== Rattus norvegicus WD repeat domain 47 (Wdr47) ==

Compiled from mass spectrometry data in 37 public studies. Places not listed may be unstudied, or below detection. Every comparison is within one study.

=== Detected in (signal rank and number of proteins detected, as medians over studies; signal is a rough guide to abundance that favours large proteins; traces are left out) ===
- medial prefrontal cortex; no. 820 of 4500 (1 study)
- medial amygdala; no. 920 of 4500 (1 study)
- cortical neurons; no. 810 of 3300 (2 studies, 550 to 1100)
- neurointermediate lobe of pituitary; no. 1300 of 7400 (2 studies, 1200 to 1300)
- brain; no. 960 of 3600 (4 studies, 680 to 1600)
- hippocampus; no. 1100 of 4200 (10 studies, middle half 920 to 1200)
- frontal cortex; no. 1300 of 5800 (2 studies, 940 to 1600)
- neocortex; no. 990 of 3300 (1 study)
- cerebellum molecular layer; no. 1200 of 5100 (1 study)
- cerebellar white matter; no. 1300 of 4900 (1 study)
- visual cortex; no. 860 of 1900 (1 study)
- spermatocytes; no. 1400 of 4300 (1 study)
- nucleus accumbens; no. 1600 of 5900 (2 studies, 920 to 2400)
- spermatids; no. 1500 of 4200 (1 study)
- cerebral cortex; no. 1500 of 3900 (1 study)
- INS-1 cells; no. 1700 of 5000 (1 study)
- INS-1E cells; no. 2800 of 10000 (1 study)
- spinal cord; no. 2700 of 6700 (2 studies, 2400 to 2900)
- oligodendrocyte precursor cells; no. 2000 of 3400 (1 study)
- Sertoli cells; no. 2400 of 4400 (1 study)
- PC12 cells; no. 2300 of 3900 (1 study)
- cultured neuronal cells; no. 3000 of 6300 (1 study)
- trigeminal ganglion; no. 3400 of 4800 (1 study)
- primitive heart tube; no. 4300 of 7100 (1 study)
- heart; no. 4700 of 6700 (1 study)

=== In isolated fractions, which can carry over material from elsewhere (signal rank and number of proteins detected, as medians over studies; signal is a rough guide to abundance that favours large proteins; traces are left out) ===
- frontal cortex, synaptosomes; no. 1000 of 6700 (1 study)
- hippocampus, synaptoneurosomes; no. 1000 of 3800 (1 study)
- INS-1E cells, cytoplasm; no. 1800 of 6800 (1 study)
- INS-1E cells, nucleus; no. 2500 of 9300 (1 study)

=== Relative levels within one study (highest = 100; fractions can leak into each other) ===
- fractions of INS-1E cells: cytoplasm 100, nucleus 64, whole 56, membranes 18

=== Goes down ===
- MCAO with 7 days reperfusion vs sham [right cerebral cortex of adult rats]: 1.8× (n=4)

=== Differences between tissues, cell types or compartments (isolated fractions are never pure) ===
- membrane fraction vs total lysate [Rattus norvegicus INS-1E cells]: 3.8× lower (n=3)